== ACTR3, Actin-related protein 3, Gallus gallus [Q90WD0] ==

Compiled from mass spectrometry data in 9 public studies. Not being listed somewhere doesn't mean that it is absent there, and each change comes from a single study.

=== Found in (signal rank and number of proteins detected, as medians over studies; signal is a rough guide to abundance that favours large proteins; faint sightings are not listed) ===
- DF-1 cells [rank 130 of 2800 (1 study)]
- brain [rank 190 of 6300 (1 study)]
- bursa of Fabricius (Gallus gallus with Reticuloendotheliosis virus) [rank 250 of 5600 (1 study)]
- DF-1 cells (Gallus gallus with Infectious bursal disease virus) [rank 230 of 2900 (1 study)]
- DT40 cells [rank 420 of 5100 (2 studies, 210 to 620)]
- liver [rank 480 of 5300 (1 study)]
- embryonic fibroblasts [rank 330 of 2300 (1 study)]
- midbrain [rank 600 of 5800 (1 study)]
- upper beak epithelium [rank 300 of 1500 (1 study)]
- egg tooth [rank 330 of 1400 (1 study)]

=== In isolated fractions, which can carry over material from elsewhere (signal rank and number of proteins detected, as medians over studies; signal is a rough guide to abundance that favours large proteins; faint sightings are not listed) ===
- DT40 cells, chromatin [rank 1600 of 5700 (1 study)]